## rps25 – 40S ribosomal protein S25, Salmo salar

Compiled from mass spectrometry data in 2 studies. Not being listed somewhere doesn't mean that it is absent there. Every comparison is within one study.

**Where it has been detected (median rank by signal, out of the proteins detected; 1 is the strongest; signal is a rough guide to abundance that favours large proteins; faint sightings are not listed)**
- pituitary gland  rank 69 of 9400 (1 study)
- telencephalon  rank 210 of 9700 (1 study)
- optic tectum  rank 540 of 9400 (1 study)
- cerebellum  rank 650 of 9300 (1 study)
- medulla oblongata  rank 660 of 9100 (1 study)
- skin mucus  rank 310 of 860 (1 study)